**pchA (Salicylate biosynthesis isochorismate synthase), Pseudomonas aeruginosa**

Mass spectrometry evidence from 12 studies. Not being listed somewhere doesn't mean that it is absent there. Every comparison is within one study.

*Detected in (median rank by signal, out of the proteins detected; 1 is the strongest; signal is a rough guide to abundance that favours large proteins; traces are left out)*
  pellicle biofilm: #230 of 1800 (1 study)
  cultured cells: #1600 of 2800 (11 studies, middle half 960 to 1800)
  cultured cells (Pseudomonas aeruginosa with Pseudomonas phage phiKZ): #1700 of 3300 (1 study)

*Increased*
  Pseudomonas aeruginosa clinical isolate LESB58 grown in cation-adjusted Mueller-Hinton broth | piperacillin (4 h) vs untreated 4 h control | 2.6x (n=4)

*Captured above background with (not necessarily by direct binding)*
  probe-labelled, biotin-enriched proteins from Pseudomonas aeruginosa PAO1 cells | heme probe IW39 vs DMSO, cells grown in minimal medium | 2.1x (n=4)